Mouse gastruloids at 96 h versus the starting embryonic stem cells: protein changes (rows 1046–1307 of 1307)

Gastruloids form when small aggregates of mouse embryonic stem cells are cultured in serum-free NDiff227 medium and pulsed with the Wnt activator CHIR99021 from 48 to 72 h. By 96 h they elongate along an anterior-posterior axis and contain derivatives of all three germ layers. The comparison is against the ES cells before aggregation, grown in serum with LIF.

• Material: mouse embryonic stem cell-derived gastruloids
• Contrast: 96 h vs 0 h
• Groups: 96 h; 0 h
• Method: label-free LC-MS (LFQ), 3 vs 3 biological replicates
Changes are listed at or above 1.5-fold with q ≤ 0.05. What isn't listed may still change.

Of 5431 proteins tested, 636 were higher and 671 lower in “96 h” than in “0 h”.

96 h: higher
gene,protein_id,fold,same_direction_in
Magt1,Q9CQY5,1.6-fold,3/3
Psmb5,O55234,1.6-fold,3/3
Zmynd8,A2A483,1.6-fold,3/3
Ank3,W6PPR4,1.6-fold,3/3
Ubtf,P25976,1.6-fold,3/3
Arid2,E9Q7E2,1.6-fold,3/3
Txnrd1,Q9JMH6,1.6-fold,3/3
Prkar2a,P12367,1.6-fold,3/3
Agap1,Q8BXK8,1.6-fold,3/3
Gosr2,O35166,1.6-fold,3/3
Fkbp3,Q62446,1.6-fold,3/3
Dcakd,Q8BHC4,1.6-fold,3/3
Med11,Q9D8C6,1.6-fold,3/3
Dnajc24,Q91ZF0,1.6-fold,3/3
Stt3b,Q3TDQ1,1.6-fold,3/3
Ccdc88a,Q5SNZ0,1.6-fold,3/3
Rbm10,Q99KG3,1.6-fold,3/3
Aldh18a1,Q9Z110,1.6-fold,3/3
Txnl4a,P83877,1.6-fold,3/3
Ldb1,P70662,1.6-fold,3/3
Tm9sf3,Q9ET30,1.6-fold,3/3
Selenot,P62342,1.6-fold,3/3
Nipsnap3b,Q9CQE1,1.6-fold,3/3
Pea15,Q62048,1.6-fold,3/3
Rbbp9,O88851,1.6-fold,3/3
Fn3krp,Q8K274,1.6-fold,3/3
Pdcd4,Q61823,1.6-fold,3/3
Hnrnpm,Q9D0E1,1.6-fold,3/3
Ftl1,P29391,1.6-fold,3/3
Map2k6,P70236,1.6-fold,3/3
Ptrh2,Q8R2Y8,1.6-fold,3/3
Cenph,Q9QYM8,1.6-fold,3/3
Itsn1,Q9Z0R4,1.6-fold,3/3
Rpl19,P84099,1.6-fold,3/3
Nudt2,P56380,1.6-fold,3/3
Srsf7,Q8BL97,1.6-fold,3/3
Glyr1,Q922P9,1.6-fold,3/3
Spats2,Q8K1N4,1.6-fold,3/3
Smad4,P97471,1.6-fold,3/3
Dhcr24,Q8VCH6,1.5-fold,3/3
Acyp1,P56376,1.5-fold,3/3
Tcaf1,Q8BNE1,1.5-fold,3/3
Gphn,Q8BUV3,1.5-fold,3/3
Tmed7,E9Q7G1,1.5-fold,3/3
Mrtfb,P59759,1.5-fold,3/3
Slc35a1,Q61420,1.5-fold,3/3
Strbp,Q91WM1,1.5-fold,3/3
Rdx,P26043,1.5-fold,3/3
Pafah1b1,P63005,1.5-fold,3/3
Dctd,Q8K2D6,1.5-fold,3/3
Selenof,Q9ERR7,1.5-fold,3/3
Gtf3c5,Q8R2T8,1.5-fold,3/3
Cul1,Q9WTX6,1.5-fold,3/3
Aldh1l1,Q8R0Y6,1.5-fold,3/3
Limd2,Q8BGB5,1.5-fold,3/3
Znf740,Q6NZQ6,1.5-fold,2/2
Abhd12,Q99LR1,1.5-fold,3/3
Ddx19b,Q8R3C7,1.5-fold,3/3
Magoh,P61327,1.5-fold,3/3
Cand2,Q6ZQ73,1.5-fold,3/3
Prkar1a,Q9DBC7,1.5-fold,3/3
Sdhc,Q9CZB0,1.5-fold,3/3
Prkcsh,O08795,1.5-fold,3/3
Tsr2,Q8C8T8,1.5-fold,3/3
Gabpb2,P81069,1.5-fold,3/3
Rnf214,Q8BFU3,1.5-fold,3/3
Rbmxl1,Q91VM5,1.5-fold,3/3
Safb2,Q80YR5,1.5-fold,3/3
Uqcr10,Q8R1I1,1.5-fold,3/3
Strn,O55106,1.5-fold,3/3
Galnt2,Q6PB93,1.5-fold,3/3
Eif1,P48024,1.5-fold,3/3
Tlcd1,Q99JT6,1.5-fold,3/3
Baz1b,Q9Z277,1.5-fold,3/3
Snrpf,P62307,1.5-fold,3/3
Rbm22,Q8BHS3,1.5-fold,3/3
Igf2bp2,Q5SF07,1.5-fold,3/3
Ube2n,P61089,1.5-fold,3/3
Mthfd1l,Q3V3R1,1.5-fold,3/3
Ndufb9,Q9CQJ8,1.5-fold,3/3
Hddc2,Q3SXD3,1.5-fold,3/3
Psmd9,Q9CR00,1.5-fold,3/3
Nek9,Q8K1R7,1.5-fold,3/3
Retreg3,Q9CQV4,1.5-fold,3/3
Rnf220,Q6PDX6,1.5-fold,3/3
Vps18,Q8R307,1.5-fold,3/3
Apip,Q9WVQ5,1.5-fold,3/3
Erlin2,Q8BFZ9,1.5-fold,3/3
Hacd3,Q8K2C9,1.5-fold,3/3
Slirp,Q9D8T7,1.5-fold,3/3
Rpl22l1,Q9D7S7,1.5-fold,3/3
Nop10,Q9CQS2,1.5-fold,3/3
Rpl29,P47915,1.5-fold,3/3
DSCC1,Q14AI0,1.5-fold,3/3

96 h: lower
symbol,protein_id,fold,same_direction_in
Ckmt1,P30275,1.7-fold,3/3
Cfdp1,O88271,1.7-fold,3/3
Txlng,Q8BHN1,1.7-fold,3/3
Kif23,E9Q5G3,1.7-fold,3/3
Gnl3l,Q6PGG6,1.7-fold,3/3
Impdh1,P50096,1.7-fold,3/3
Bsg,P18572,1.7-fold,3/3
Acaa2,Q8BWT1,1.7-fold,3/3
Kpna2,P52293,1.7-fold,3/3
Got1,P05201,1.7-fold,3/3
Polr3d,Q91WD1,1.7-fold,3/3
Actc1/Actg2/Acta2,P68033,1.7-fold,3/3
Dstn,Q9R0P5,1.7-fold,3/3
P4ha2,Q60716,1.7-fold,3/3
Rbm15b,Q6PHZ5,1.7-fold,3/3
Vps37a,Q8CHS8,1.7-fold,3/3
Ppm1b,P36993,1.7-fold,3/3
Hmces,Q8R1M0,1.7-fold,3/3
Psme2,P97372,1.7-fold,3/3
Adss2,P46664,1.7-fold,3/3
Ccnb1,P24860,1.7-fold,3/3
Fkbp5,Q64378,1.7-fold,3/3
Pex16,Q91XC9,1.7-fold,3/3
Sde2,Q8K1J5,1.7-fold,3/3
Eps15,P42567,1.7-fold,3/3
Uxt,Q9WTZ0,1.7-fold,2/2
Tmem263,Q9DAM7,1.7-fold,3/3
Aar2,Q9D2V5,1.7-fold,3/3
Kyat3,Q71RI9,1.7-fold,3/3
Fdx1,P46656,1.7-fold,2/2
Pura,P42669,1.7-fold,3/3
Dnm1l,Q3U4P3,1.7-fold,3/3
Slc29a1,Q9JIM1,1.6-fold,3/3
Wnk1,P83741,1.6-fold,3/3
Mtmr7,Q9Z2C9,1.6-fold,3/3
Sntb2,Q61235,1.6-fold,3/3
Shcbp1,Q9Z179,1.6-fold,3/3
Kif11,Q6P9P6,1.6-fold,3/3
Dus2,Q9D7B1,1.6-fold,3/3
Ube2s,Q921J4,1.6-fold,3/3
Nhsl3,A2A7S8,1.6-fold,2/2
Slc12a7,Q9WVL3,1.6-fold,3/3
Tcea1,P10711,1.6-fold,3/3
Plod2,Q9R0B9,1.6-fold,3/3
Serpinb6,Q60854,1.6-fold,3/3
Tfe3,Q64092,1.6-fold,3/3
Ubr2,Q6WKZ8,1.6-fold,3/3
Srpk1,O70551,1.6-fold,3/3
Sod1,P08228,1.6-fold,3/3
Yes1,Q04736,1.6-fold,3/3
Zfp809,G3X9G7,1.6-fold,3/3
Anxa7,Q07076,1.6-fold,3/3
Diaph1,O08808,1.6-fold,3/3
Ubxn7,G5E8R8,1.6-fold,3/3
Ube2g1,P62254,1.6-fold,3/3
Kif1a,P33173,1.6-fold,3/3
Srpk2,O54781,1.6-fold,3/3
Haus3,Q8QZX2,1.6-fold,3/3
Tmt1a,Q5K4Q9,1.6-fold,2/2
Irf2bpl,Q8K3X4,1.6-fold,3/3
Rlim,Q9WTV7,1.6-fold,3/3
Trip11,E9Q512,1.6-fold,3/3
Cdc42bpg,Q80UW5,1.6-fold,2/2
Tbc1d10a,P58802,1.6-fold,3/3
Odf2,A3KGV1,1.6-fold,3/3
Npepl1,Q6NSR8,1.6-fold,3/3
Msh6,P54276,1.6-fold,3/3
Galk1,Q9R0N0,1.6-fold,3/3
Tacc3,Q9JJ11,1.6-fold,3/3
Rpe,Q8VEE0,1.6-fold,3/3
Ranbp9,P69566,1.6-fold,3/3
Snap47,Q8R570,1.6-fold,3/3
Resf1,Q5DTW7,1.6-fold,3/3
Gfer,P56213,1.6-fold,3/3
Picalm,Q3TD51,1.6-fold,3/3
Top2a,Q01320,1.6-fold,3/3
Sec24a,Q3U2P1,1.6-fold,3/3
Acadm,P45952,1.6-fold,3/3
Numb,Q9QZS3,1.6-fold,3/3
Cnn1,Q08091,1.6-fold,3/3
Hikeshi,Q9DD02,1.6-fold,3/3
Trim28,Q62318,1.6-fold,3/3
Slc44a2,Q8BY89,1.6-fold,2/2
Specc1,Q5SXY1,1.6-fold,2/2
Hltf,Q6PCN7,1.6-fold,3/3
Ybx2,Q9Z2C8,1.6-fold,2/2
Glud1,P26443,1.6-fold,3/3
Ctnna1,P26231,1.6-fold,3/3
Itga5,P11688,1.6-fold,3/3
Trim27,Q62158,1.6-fold,3/3
Smarcal1,Q8BJL0,1.6-fold,3/3
Zng1,Q8VEH6,1.6-fold,3/3
Oxsr1,Q6P9R2,1.6-fold,3/3
Hus1,Q8BQY8,1.6-fold,3/3
Usp9x,P70398,1.6-fold,3/3
Dera,Q91YP3,1.6-fold,3/3
Pstk,Q8BP74,1.6-fold,3/3
Tmem41b,Q8K1A5,1.6-fold,3/3
Asrgl1,Q8C0M9,1.6-fold,3/3
Gne,Q91WG8,1.6-fold,3/3
Slc2a3,P32037,1.6-fold,3/3
Agpat4,Q8K4X7,1.6-fold,3/3
Slc38a2,Q8CFE6,1.6-fold,2/2
Tarbp2,P97473,1.6-fold,3/3
Cdc20,Q9JJ66,1.6-fold,3/3
Ctnnal1,O88327,1.6-fold,3/3
Cenpf,E9Q3P4,1.6-fold,3/3
Lrpap1,P55302,1.6-fold,3/3
Mthfd2,P18155,1.5-fold,3/3
Ttf1,Q62187,1.5-fold,3/3
Nol7,Q9D7Z3,1.5-fold,3/3
Lrr1,D3YY91,1.5-fold,3/3
Mtpap,Q9D0D3,1.5-fold,3/3
Mri1,Q9CQT1,1.5-fold,3/3
Bcas3,Q8CCN5,1.5-fold,3/3
Rnh1,Q91VI7,1.5-fold,3/3
Acss2,Q9QXG4,1.5-fold,3/3
Terf1,P70371,1.5-fold,3/3
Rab3gap1,Q80UJ7,1.5-fold,3/3
Gpd1l,Q3ULJ0,1.5-fold,3/3
Rab1b,Q9D1G1,1.5-fold,3/3
Polrmt,Q8BKF1,1.5-fold,3/3
Rps4l,Q3V1Z5,1.5-fold,3/3
Shq1,Q7TMX5,1.5-fold,3/3
Rpap1,Q80TE0,1.5-fold,3/3
Twf1,Q91YR1,1.5-fold,3/3
Dxo,O70348,1.5-fold,3/3
Znf451,Q8C0P7,1.5-fold,3/3
Ube2j2,Q6P073,1.5-fold,3/3
Tomm34,Q9CYG7,1.5-fold,3/3
Lsm1,Q8VC85,1.5-fold,3/3
Mpp1,P70290,1.5-fold,3/3
Klhdc4,Q921I2,1.5-fold,3/3
Ppp1cc,P63087,1.5-fold,3/3
Vasp,P70460,1.5-fold,3/3
Ogt,Q8CGY8,1.5-fold,3/3
Ermp1,Q3UVK0,1.5-fold,3/3
Phf3,B2RQG2,1.5-fold,3/3
Naa25,Q8BWZ3,1.5-fold,3/3
Polr1f,Q78WZ7,1.5-fold,2/2
Surf1,P09925,1.5-fold,3/3
Zpr1,Q62384,1.5-fold,3/3
Tmod3,Q9JHJ0,1.5-fold,3/3
Znrd2,P56873,1.5-fold,3/3
Ybx3,Q9JKB3,1.5-fold,3/3
Mettl5,Q8K1A0,1.5-fold,3/3
Fgd1,P52734,1.5-fold,2/2
Taf5,Q8C092,1.5-fold,3/3
Grb7,Q03160,1.5-fold,3/3
Pacsin2,Q9WVE8,1.5-fold,3/3
Bpnt1,Q9Z0S1,1.5-fold,3/3
Hdhd2,Q3UGR5,1.5-fold,3/3
Yrdc,Q3U5F4,1.5-fold,3/3
Gldc,Q91W43,1.5-fold,3/3
Pdpk1,Q9Z2A0,1.5-fold,3/3
Rbpms,Q9WVB0,1.5-fold,3/3
Bub1,O08901,1.5-fold,3/3
Atp1a1,Q8VDN2,1.5-fold,3/3
Msh2,P43247,1.5-fold,3/3
Ankrd28,Q505D1,1.5-fold,3/3
Ciao2b,Q9D187,1.5-fold,3/3
Echdc2,Q3TLP5,1.5-fold,3/3
Fkbp9,Q9Z247,1.5-fold,3/3
Pgs1,Q8BHF7,1.5-fold,3/3
Srfbp1,Q9CZ91,1.5-fold,3/3
Ube2o,Q6ZPJ3,1.5-fold,3/3
Fbxo28,Q8BIG4,1.5-fold,3/3
Cdh1,P09803,1.5-fold,3/3